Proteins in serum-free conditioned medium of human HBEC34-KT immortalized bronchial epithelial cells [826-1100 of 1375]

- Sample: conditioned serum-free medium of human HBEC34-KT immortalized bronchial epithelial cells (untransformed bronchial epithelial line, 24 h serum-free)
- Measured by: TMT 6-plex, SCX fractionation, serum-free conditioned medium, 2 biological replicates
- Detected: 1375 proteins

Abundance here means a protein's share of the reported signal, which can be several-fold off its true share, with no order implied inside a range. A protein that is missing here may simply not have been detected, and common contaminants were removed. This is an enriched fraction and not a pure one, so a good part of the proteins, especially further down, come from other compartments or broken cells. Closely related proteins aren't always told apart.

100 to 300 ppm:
- ACAT2 Acetyl-CoA acetyltransferase, cytosolic [Q9BWD1] [known location: cytoplasm and cytosol]
- ACIN1 Apoptotic chromatin condensation inducer in the nucleus [Q9UKV3] [known location: nucleus and nucleoplasm]
- ACO1 Cytoplasmic aconitate hydratase [P21399] [known location: cytoplasm and cytosol]
- ACP1 Low molecular weight phosphotyrosine protein phosphatase [P24666] [known location: cytoplasm]
- ACYP1 Acylphosphatase-1 [P07311]
- ANGPT2 Angiopoietin-2 [O15123] [known location: secreted]
- ANXA7 Annexin A7 [P20073]
- AP2B1 AP-2 complex subunit beta [P63010] [known location: cell membrane and membrane]
- ARHGAP1 Rho GTPase-activating protein 1 [Q07960] [known location: cytoplasm]
- ARL3 ADP-ribosylation factor-like protein 3 [P36405] [known location: Golgi and cytoplasm]
- ARPC1B Actin-related protein 2/3 complex subunit 1B [O15143] [known location: cytoplasm and cytoskeleton]
- ARPC5L Actin-related protein 2/3 complex subunit 5-like protein [Q9BPX5] [known location: cytoplasm and cytoskeleton]
- ASS1 Argininosuccinate synthase [P00966] [known location: cytoplasm and cytosol]
- ATP6V1E1 V-type proton ATPase subunit E 1 [P36543] [known location: apical cell membrane and cytoplasmic vesicle]
- ATP6V1G1 V-type proton ATPase subunit G 1 [O75348] [known location: apical cell membrane]
- B3GNT5 Lactosylceramide 1,3-N-acetyl-beta-D-glucosaminyltransferase [Q9BYG0] [known location: Golgi]
- BCCIP BRCA2 and CDKN1A-interacting protein [Q9P287] [known location: nucleus and cytoplasm]
- BLMH Bleomycin hydrolase [Q13867] [known location: cytoplasm and cytoplasmic granule]
- BOLA2 BolA-like protein 2 [Q9H3K6] [known location: cytoplasm and nucleus]
- BPNT1 3'(2'),5'-bisphosphate nucleotidase 1 [O95861]
- BSG Basigin [P35613] [known location: melanosome and cell membrane]
- BTD Biotinidase [P43251] [known location: secreted and extracellular space]
- BTF3 Transcription factor BTF3 [P20290] [known location: cytoplasm and nucleus]
- C11orf58 Small acidic protein [IPI:IPI00003419.1]
- C9orf64 UPF0553 protein C9orf64 [IPI:IPI00170972.2]
- CAPNS1 Calpain small subunit 1 [P04632] [known location: cytoplasm and cell membrane]
- CARS cysteinyl-tRNA synthetase isoform c [IPI:IPI00027443.5]
- CBX3 Chromobox protein homolog 3 [Q13185] [known location: nucleus]
- CCDC25 Coiled-coil domain-containing protein 25 [Q86WR0] [known location: cell membrane and endomembrane system]
- CCDC6 Coiled-coil domain-containing protein 6 [Q16204] [known location: cytoplasm and cytoskeleton]
- CCDC72 Coiled-coil domain-containing protein 72 [IPI:IPI00006378.3]
- CD9 CD9 antigen [P21926] [known location: cell membrane and membrane]
- CDKN2A Cyclin-dependent kinase inhibitor [IPI:IPI00001560.2]
- CFL2 Cofilin-2 [Q9Y281] [known location: nucleus and cytoplasm]
- CHM Rab proteins geranylgeranyltransferase component A 1 [P24386] [known location: cytoplasm and cytosol]
- CHMP1A Charged multivesicular body protein 1a [Q9HD42] [known location: cytoplasm and endosome membrane]
- CHMP5 Charged multivesicular body protein 5 [Q9NZZ3] [known location: cytoplasm and cytosol]
- CHORDC1 Cysteine and histidine-rich domain-containing protein 1 [Q9UHD1]
- CLEC3B Tetranectin [P05452] [known location: secreted]
- CNN3 Calponin-3 [Q15417]
- CNPY2 Protein canopy homolog 2 [Q9Y2B0] [known location: endoplasmic reticulum]
- COL4A6 Collagen alpha-6(IV) chain [Q14031] [known location: secreted and extracellular space]
- COPS5 COP9 signalosome complex subunit 5 [Q92905] [known location: cytoplasm and cytosol]
- COPS6 COP9 signalosome complex subunit 6 [Q7L5N1] [known location: nucleus and cytoplasm]
- COPZ1 Coatomer subunit zeta-1 [P61923] [known location: cytoplasm and Golgi]
- CPM Carboxypeptidase M [P14384] [known location: cell membrane]
- CRYZ Quinone oxidoreductase [Q08257] [known location: cytoplasm]
- CTNNB1 Catenin beta-1 [P35222] [known location: cytoplasm and nucleus]
- CTPS CTP synthase 1 [IPI:IPI00290142.5]
- CTSF Cathepsin F [Q9UBX1] [known location: lysosome]
- CTSL1 Cathepsin L1 [IPI:IPI00012887.1]
- DDAH1 N(G),N(G)-dimethylarginine dimethylaminohydrolase 1 [O94760]
- DDC Aromatic-L-amino-acid decarboxylase [P20711]
- DDX5 Probable ATP-dependent RNA helicase DDX5 [P17844] [known location: nucleus and nucleolus]
- DIRAS3 GTP-binding protein Di-Ras3 [O95661] [known location: cell membrane]
- DKFZp686O24166 Putative uncharacterized protein DKFZp686I21167 [IPI:IPI00398918.6]
- DNAJA2 DnaJ homolog subfamily A member 2 [O60884] [known location: membrane]
- DNAJB1 DnaJ homolog subfamily B member 1 [P25685] [known location: cytoplasm and nucleus]
- DTYMK Thymidylate kinase [P23919]
- DYNC1H1 Cytoplasmic dynein 1 heavy chain 1 [Q14204] [known location: cytoplasm and cytoskeleton]
- DYNLL2 Dynein light chain 2, cytoplasmic [Q96FJ2] [known location: cytoplasm and cytoskeleton]
- EEA1 Early endosome antigen 1 [Q15075] [known location: cytoplasm and early endosome membrane]
- EFTUD2 116 kDa U5 small nuclear ribonucleoprotein component [Q15029] [known location: nucleus]
- EIF2S3 Eukaryotic translation initiation factor 2 subunit 3 [P41091] [known location: cytoplasm and cytosol]
- EIF3CL/EIF3C Eukaryotic translation initiation factor 3 subunit C-like protein [B5ME19] [known location: cytoplasm]
- EIF4E Eukaryotic translation initiation factor 4E [P06730] [known location: cytoplasm and p-body]
- EIF5 Eukaryotic translation initiation factor 5 [P55010] [known location: cytoplasm]
- EIF6 Eukaryotic translation initiation factor 6 [P56537] [known location: cytoplasm and nucleus]
- ENAH Protein enabled homolog [Q8N8S7] [known location: cytoplasm and cytoskeleton]
- ENOPH1 Enolase-phosphatase E1 [Q9UHY7] [known location: cytoplasm and nucleus]
- ERC2 ERC protein 2 [O15083] [known location: cytoplasm and synapse]
- FAM49B Protein FAM49B [IPI:IPI00303318.2]
- FAM50A Protein FAM50A [Q14320] [known location: nucleus]
- FARSB Phenylalanine--tRNA ligase beta subunit [Q9NSD9] [known location: cytoplasm]
- FAU Ubiquitin-like FUBI-ribosomal protein eS30 fusion protein [P62861] [known location: cytoplasm and nucleus]
- FKBP9 Peptidyl-prolyl cis-trans isomerase FKBP9 [O95302] [known location: endoplasmic reticulum]
- FMOD Fibromodulin [Q06828] [known location: secreted and extracellular space]
- FN3KRP Ketosamine-3-kinase [Q9HA64]
- FNBP1L Formin-binding protein 1-like [Q5T0N5] [known location: cytoplasm and cytoskeleton]
- FUCA2 Plasma alpha-L-fucosidase [Q9BTY2] [known location: secreted]
- FUS RNA-binding protein FUS [P35637] [known location: nucleus]
- FXR1 RNA-binding protein FXR1 [P51114] [known location: cytoplasm and cytoplasmic ribonucleoprotein granule]
- GALNT7 N-acetylgalactosaminyltransferase 7 [Q86SF2] [known location: Golgi]
- GGCT Gamma-glutamylcyclotransferase [O75223]
- GLB1 Beta-galactosidase [P16278] [known location: lysosome and cytoplasm]
- GMPS GMP synthase [glutamine-hydrolyzing] [P49915] [known location: cytoplasm and cytosol]
- GNPDA1 Glucosamine-6-phosphate deaminase 1 [P46926] [known location: cytoplasm]
- GORASP2 Golgi reassembly-stacking protein 2 [Q9H8Y8] [known location: Golgi and endoplasmic reticulum]
- GPC3 Glypican-3 [P51654] [known location: cell membrane]
- GPHN Gephyrin [Q9NQX3] [known location: postsynaptic cell membrane and cell membrane]
- GTF2F1 General transcription factor IIF subunit 1 [P35269] [known location: nucleus]
- GYG1 Glycogenin-1 [P46976] [known location: cytoplasm and nucleus]
- HCFC1 Host cell factor 1 [P51610] [known location: cytoplasm and nucleus]
- HINT1 Adenosine 5'-monophosphoramidase HINT1 [P49773] [known location: cytoplasm and nucleus]
- HNRNPH2 Heterogeneous nuclear ribonucleoprotein H2 [P55795] [known location: nucleus and nucleoplasm]
- HNRPDL Heterogeneous nuclear ribonucleoprotein D-like [IPI:IPI00011274.3]
- HPRT1 Hypoxanthine-guanine phosphoribosyltransferase [P00492] [known location: cytoplasm]
- HS6ST1 Heparan-sulfate 6-O-sulfotransferase 1 [O60243] [known location: membrane]
- HSPA4L Heat shock 70 kDa protein 4L [O95757] [known location: cytoplasm and nucleus]
- IFI30 Gamma-interferon-inducible lysosomal thiol reductase [P13284] [known location: secreted and lysosome]
- IGBP1 Immunoglobulin-binding protein 1 [P78318] [known location: cytoplasm]
- IL6ST Interleukin-6 receptor subunit beta [P40189] [known location: cell membrane and secreted]
- ILF2 Interleukin enhancer-binding factor 2 [Q12905] [known location: nucleus and nucleolus]
- KCTD12 BTB/POZ domain-containing protein KCTD12 [Q96CX2] [known location: presynaptic cell membrane and postsynaptic cell membrane]
- KIF5B Kinesin-1 heavy chain [P33176] [known location: cytoplasm and cytoskeleton]
- KLC1 Kinesin light chain 1 [Q07866] [known location: cell projection and growth cone]
- KLK14 Kallikrein-14 [Q9P0G3] [known location: secreted and extracellular space]
- KPNA4 Importin subunit alpha-3 [O00629] [known location: cytoplasm and nucleus]
- LGI2 Leucine-rich repeat LGI family member 2 [Q8N0V4] [known location: secreted]
- LMAN1 Protein ERGIC-53 [P49257] [known location: endoplasmic reticulum and Golgi]
- LOC650157 similar to peptidyl-Pro cis trans isomerase [IPI:IPI00397191.4]
- LRRC47 Leucine-rich repeat-containing protein 47 [Q8N1G4]
- LSM8 U6 snRNA-associated Sm-like protein LSm8 [O95777] [known location: nucleus]
- M6PRBP1 Mannose-6-phosphate receptor-binding protein 1 [IPI:IPI00303882.2]
- MAT2A S-adenosylmethionine synthase isoform type-2 [P31153]
- MFAP2 Microfibrillar-associated protein 2 [P55001] [known location: secreted and extracellular space]
- MICA MHC class I polypeptide-related sequence A [Q29983] [known location: cell membrane and cytoplasm]
- MMP10 Stromelysin-2 [P09238] [known location: secreted and extracellular space]
- NANS N-acetylneuraminate-9-phosphate synthase [Q9NR45]
- NAPA Alpha-soluble NSF attachment protein [P54920] [known location: cell membrane]
- NARS Asparaginyl-tRNA synthetase, cytoplasmic [IPI:IPI00306960.3]
- NRBP1 Nuclear receptor-binding protein [Q9UHY1] [known location: cytoplasm and cell cortex]
- NUTF2 Nuclear transport factor 2 [P61970] [known location: cytoplasm and cytosol]
- OXCT1 Succinyl-CoA:3-ketoacid coenzyme A transferase 1, mitochondrial [P55809] [known location: mitochondrion]
- PCDH20 Protocadherin-20 [Q8N6Y1] [known location: cell membrane]
- PDXK Pyridoxal kinase [O00764] [known location: cytoplasm and cytosol]
- PFN2 Profilin-2 [P35080] [known location: cytoplasm and cytoskeleton]
- PGM2 Phosphopentomutase [Q96G03] [known location: cytoplasm and cytosol]
- PIN4 Peptidyl-prolyl cis-trans isomerase NIMA-interacting 4 [Q9Y237] [known location: nucleus and nucleolus]
- PLS1 Plastin-1 [Q14651] [known location: cytoplasm and cell projection]
- PLXNA1 Plexin-A1 [Q9UIW2] [known location: cell membrane]
- PPA2 Inorganic pyrophosphatase 2, mitochondrial [Q9H2U2] [known location: mitochondrion]
- PPID Peptidyl-prolyl cis-trans isomerase D [Q08752] [known location: cytoplasm and nucleus]
- PPP1CB Serine/threonine-protein phosphatase PP1-beta catalytic subunit [P62140] [known location: cytoplasm and nucleus]
- PPP1R14B Protein phosphatase 1 regulatory subunit 14B [Q96C90] [known location: cytoplasm]
- PPP2R2A Serine/threonine-protein phosphatase 2A 55 kDa regulatory subunit B alpha isoform [P63151]
- PPP2R4 Serine/threonine-protein phosphatase 2A regulatory subunit B' [IPI:IPI00293102.4]
- PRSS22 Brain-specific serine protease 4 [Q9GZN4] [known location: secreted]
- PSMB1 Proteasome subunit beta type-1 [P20618] [known location: cytoplasm and nucleus]
- PSMC5 26S proteasome regulatory subunit 8 [P62195] [known location: cytoplasm and nucleus]
- PSMD13 26S proteasome non-ATPase regulatory subunit 13 [Q9UNM6]
- PSMD4 26S proteasome non-ATPase regulatory subunit 4 [P55036]
- PSMD5 26S proteasome non-ATPase regulatory subunit 5 [Q16401]
- PSMF1 Proteasome inhibitor PI31 subunit [Q92530] [known location: cytoplasm and endoplasmic reticulum]
- PSPH Phosphoserine phosphatase [P78330] [known location: cytoplasm and cytosol]
- PTMS Parathymosin [P20962]
- PTPN11 Tyrosine-protein phosphatase non-receptor type 11 [Q06124] [known location: cytoplasm and nucleus]
- PVRL2 Poliovirus receptor-related protein 2 [IPI:IPI00022661.3]
- RAC1 Ras-related C3 botulinum toxin substrate 1 [P63000] [known location: cell membrane and melanosome]
- RAE1 mRNA export factor RAE1 [P78406] [known location: cytoplasm and nucleus]
- RBM12/CPNE1 RNA-binding protein 12 [Q9NTZ6] [known location: nucleus]
- RBX1 E3 ubiquitin-protein ligase RBX1 [P62877] [known location: cytoplasm and nucleus]
- REXO2 Oligoribonuclease, mitochondrial [Q9Y3B8] [known location: mitochondrion and cytoplasm]
- RPL13 Large ribosomal subunit protein eL13 [P26373] [known location: cytoplasm]
- RPL15 Large ribosomal subunit protein eL15 [P61313] [known location: cytoplasm]
- RPL19 Large ribosomal subunit protein eL19 [P84098] [known location: cytoplasm]
- RPL21 Large ribosomal subunit protein eL21 [P46778] [known location: cytoplasm and cytosol]
- RPL24 Large ribosomal subunit protein eL24 [P83731] [known location: cytoplasm]
- RPL31 Large ribosomal subunit protein eL31 [P62899] [known location: cytoplasm]
- RPL34 Large ribosomal subunit protein eL34 [P49207] [known location: cytoplasm and cytosol]
- RPL35 Large ribosomal subunit protein uL29 [P42766] [known location: cytoplasm]
- RPL36 Large ribosomal subunit protein eL36 [Q9Y3U8] [known location: cytoplasm and cytosol]
- RPL37P23 similar to ribosomal protein L37 [IPI:IPI00024128.1]
- RPL38 Large ribosomal subunit protein eL38 [P63173] [known location: cytoplasm]
- RPS11 Small ribosomal subunit protein uS17 [P62280] [known location: cytoplasm and nucleus]
- RPS18 Small ribosomal subunit protein uS13 [P62269] [known location: cytoplasm]
- RPS7 Small ribosomal subunit protein eS7 [P62081] [known location: cytoplasm and cytoskeleton]
- RWDD1 RWD domain-containing protein 1 [Q9H446]
- SARNP SAP domain-containing ribonucleoprotein [P82979] [known location: nucleus]
- SCPEP1 Retinoid-inducible serine carboxypeptidase [Q9HB40] [known location: secreted]
- SCRN1 Secernin-1 [Q12765] [known location: cytoplasm]
- SDC1 Syndecan-1 [P18827] [known location: membrane and secreted]
- SDHA Succinate dehydrogenase [ubiquinone] flavoprotein subunit, mitochondrial [P31040] [known location: mitochondrion]
- SDK1 Protein sidekick-1 [Q7Z5N4] [known location: cell membrane and synapse]
- SEC13 Protein SEC13 homolog [P55735] [known location: cytoplasmic vesicle and copii-coated vesicle membrane]
- SERPINB7 Serpin B7 [O75635] [known location: cytoplasm]
- SF1 Splicing factor 1 [Q15637] [known location: nucleus]
- SF3A2 Splicing factor 3A subunit 2 [Q15428] [known location: nucleus]
- SF3B14 Pre-mRNA branch site protein p14 [IPI:IPI00032827.1]
- SFRS6 Splicing factor, arginine/serine-rich 6 [IPI:IPI00012345.2]
- SHMT2 Serine hydroxymethyltransferase, mitochondrial [P34897] [known location: mitochondrion and cytoplasm]
- SKP1 S-phase kinase-associated protein 1 [P63208]
- SLITRK6 SLIT and NTRK-like protein 6 [Q9H5Y7] [known location: cell membrane]
- SMARCC2 SWI/SNF complex subunit SMARCC2 [Q8TAQ2] [known location: nucleus]
- SNCA Alpha-synuclein [P37840] [known location: cytoplasm and membrane]
- SNRPA U1 small nuclear ribonucleoprotein A [P09012] [known location: nucleus]
- SNRPD3 Small nuclear ribonucleoprotein Sm D3 [P62318] [known location: cytoplasm and cytosol]
- SNX6 Sorting nexin-6 [Q9UNH7] [known location: early endosome and early endosome membrane]
- SOD2 Superoxide dismutase [Mn], mitochondrial [P04179] [known location: mitochondrion]
- SRP14 Signal recognition particle 14 kDa protein [P37108] [known location: cytoplasm]
- SSBP1 Single-stranded DNA-binding protein, mitochondrial [Q04837] [known location: mitochondrion]
- ST14 Suppressor of tumorigenicity 14 protein [Q9Y5Y6] [known location: membrane]
- STC1 Stanniocalcin-1 [P52823] [known location: secreted]
- STK24 Serine/threonine-protein kinase 24 [Q9Y6E0] [known location: cytoplasm and nucleus]
- SUPT16H FACT complex subunit SPT16 [Q9Y5B9] [known location: nucleus and chromosome]
- TBL1XR1 F-box-like/WD repeat-containing protein TBL1XR1 [Q9BZK7] [known location: nucleus]
- TCERG1 Transcription elongation regulator 1 [O14776] [known location: nucleus]
- TCOF1 Treacle protein [Q13428] [known location: nucleus and nucleolus]
- TFG Protein TFG [Q92734] [known location: endoplasmic reticulum]
- THUMPD1 THUMP domain-containing protein 1 [Q9NXG2]
- TJP2 Tight junction protein 2 [Q9UDY2] [known location: cell junction and adherens junction]
- TMEM132A Transmembrane protein 132A [Q24JP5] [known location: Golgi and endoplasmic reticulum]
- TMOD2 Tropomodulin-2 [Q9NZR1] [known location: cytoplasm and cytoskeleton]
- TMOD3 Tropomodulin-3 [Q9NYL9] [known location: cytoplasm and cytoskeleton]
- TOMM70A Mitochondrial import receptor subunit TOM70 [IPI:IPI00015602.1]
- TPD52 Tumor protein D52 [P55327]
- TSG101 Tumor susceptibility gene 101 protein [Q99816] [known location: cytoplasm and early endosome membrane]
- TUBB6 Tubulin beta-6 chain [Q9BUF5] [known location: cytoplasm and cytoskeleton]
- TWF1 Twinfilin-1 [Q12792] [known location: cytoplasm and cytoskeleton]
- U2AF1 Splicing factor U2AF 35 kDa subunit [Q01081] [known location: nucleus]
- UBE2K Ubiquitin-conjugating enzyme E2 K [P61086] [known location: cytoplasm]
- UBFD1 Ubiquitin domain-containing protein UBFD1 [O14562]
- UBR7 Putative E3 ubiquitin-protein ligase UBR7 [Q8N806]
- UCHL5 Ubiquitin carboxyl-terminal hydrolase isozyme L5 [Q9Y5K5] [known location: cytoplasm and nucleus]
- UFD1L Ubiquitin fusion degradation protein 1 homolog [IPI:IPI00218292.2]
- VAT1 Synaptic vesicle membrane protein VAT-1 homolog [Q99536] [known location: cytoplasm and mitochondrion]
- WBP2 WW domain-binding protein 2 [Q969T9] [known location: cytoplasm and nucleus]
- WDR77 Methylosome protein WDR77 [Q9BQA1] [known location: nucleus and cytoplasm]
- YTHDF3 YTH domain-containing family protein 3 [Q7Z739] [known location: cytoplasm and cytosol]
- YWHAH 14-3-3 protein eta [Q04917]
- ZNF207 BUB3-interacting and GLEBS motif-containing protein ZNF207 [O43670] [known location: nucleus and chromosome]

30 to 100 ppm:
- ACY1 Aminoacylase-1 [Q03154] [known location: cytoplasm]
- AGA N(4)-(beta-N-acetylglucosaminyl)-L-asparaginase [P20933] [known location: lysosome]
- ARPC5 Actin-related protein 2/3 complex subunit 5 [O15511] [known location: cytoplasm and cytoskeleton]
- ASAH1 Acid ceramidase [Q13510] [known location: lysosome and secreted]
- BRCC3 Lys-63-specific deubiquitinase BRCC36 [P46736] [known location: nucleus and cytoplasm]
- BUB3 Mitotic checkpoint protein BUB3 [O43684] [known location: nucleus and chromosome]
- C12orf10 UPF0160 protein MYG1, mitochondrial [IPI:IPI00029444.1]
- C21orf33 ES1 protein homolog, mitochondrial [IPI:IPI00024913.2]
- C22orf28 UPF0027 protein C22orf28 [IPI:IPI00550689.3]
- CBR1 Carbonyl reductase [NADPH] 1 [P16152] [known location: cytoplasm]
- CD2BP2 CD2 antigen cytoplasmic tail-binding protein 2 [O95400] [known location: cytoplasm and nucleus]
- CHMP2A Charged multivesicular body protein 2a [O43633] [known location: late endosome membrane and nucleus]
- COL14A1 Collagen alpha-1(XIV) chain [Q05707] [known location: secreted and extracellular space]
- COPA Coatomer subunit alpha [P53621] [known location: cytoplasm and Golgi]
- CREG1 Protein CREG1 [O75629] [known location: secreted]
- CTBP2 C-terminal-binding protein 2 [P56545] [known location: nucleus and synapse]
- CXADR Coxsackievirus and adenovirus receptor [P78310] [known location: cell membrane and basolateral cell membrane]
- DDAH2 Putative hydrolase DDAH2 [O95865] [known location: cytoplasm and mitochondrion]
- EIF3M Eukaryotic translation initiation factor 3 subunit M [Q7L2H7] [known location: cytoplasm]
- ELAVL1 ELAV-like protein 1 [Q15717] [known location: cytoplasm and nucleus]
- EXTL2 Exostosin-like 2 [Q9UBQ6] [known location: endoplasmic reticulum and secreted]
- FAF1 FAS-associated factor 1 [Q9UNN5] [known location: nucleus]
- FBP1 Fructose-1,6-bisphosphatase 1 [P09467]
- FGF9 Fibroblast growth factor 9 [P31371] [known location: secreted]
- GALNS N-acetylgalactosamine-6-sulfatase [P34059] [known location: lysosome]
- GNAO1 Guanine nucleotide-binding protein G(o) subunit alpha [P09471] [known location: cell membrane and membrane]
- HDAC2 Histone deacetylase 2 [Q92769] [known location: nucleus and cytoplasm]
- HDLBP Vigilin [Q00341] [known location: cytoplasm and nucleus]
- ICOSLG ICOS ligand [O75144] [known location: cell membrane]
- IDH2 Isocitrate dehydrogenase [NADP], mitochondrial [P48735] [known location: mitochondrion]
- INHBB Inhibin beta B chain [P09529] [known location: secreted]
- LIN7C Protein lin-7 homolog C [Q9NUP9] [known location: cell membrane and basolateral cell membrane]
- LSM12 Protein LSM12 [Q3MHD2] [known location: cytoplasm]
- LY6G5B/CSNK2B Lymphocyte antigen 6 complex locus protein G5b [Q8NDX9] [known location: secreted]
- MTDH Protein LYRIC [Q86UE4] [known location: endoplasmic reticulum and nucleus]
- NAGA Alpha-N-acetylgalactosaminidase [P17050] [known location: lysosome]
- NCSTN Nicastrin [Q92542] [known location: membrane and cytoplasmic vesicle membrane]
- PAFAH1B3 Platelet-activating factor acetylhydrolase IB subunit alpha1 [Q15102] [known location: cytoplasm]
- PPP1CA Serine/threonine-protein phosphatase PP1-alpha catalytic subunit [P62136] [known location: cytoplasm and nucleus]
- PSMB3 Proteasome subunit beta type-3 [P49720] [known location: cytoplasm and nucleus]
- PSPC1 Paraspeckle component 1 [Q8WXF1] [known location: nucleus and nucleolus]
- RPL29P31 similar to ribosomal protein L29 [IPI:IPI00173589.2]
- RPL32 Large ribosomal subunit protein eL32 [P62910] [known location: cytoplasm]
- RPS17 Small ribosomal subunit protein eS17 [P08708] [known location: cytoplasm and nucleus]
- SMARCA4 SWI/SNF-related matrix-associated actin-dependent regulator of chromatin subfamily A member 4 [P51532] [known location: nucleus]
- SMC3 Structural maintenance of chromosomes protein 3 [Q9UQE7] [known location: nucleus and chromosome]
- SPRYD3 SPRY domain-containing protein 3 [Q8NCJ5]
- STC2 Stanniocalcin-2 [O76061] [known location: secreted]
- TAF15 TATA-binding protein-associated factor 2N [Q92804] [known location: nucleus and cytoplasm]
- TCEA1 Transcription elongation factor A protein 1 [P23193] [known location: nucleus]
- TCEB1 Transcription elongation factor B polypeptide 1 [IPI:IPI00300341.5]
- TIAL1 Nucleolysin TIAR [Q01085] [known location: nucleus and cytoplasm]
- TSN Translin [Q15631] [known location: cytoplasm and nucleus]
- WASL Actin nucleation-promoting factor WASL [O00401] [known location: cytoplasm and cytoskeleton]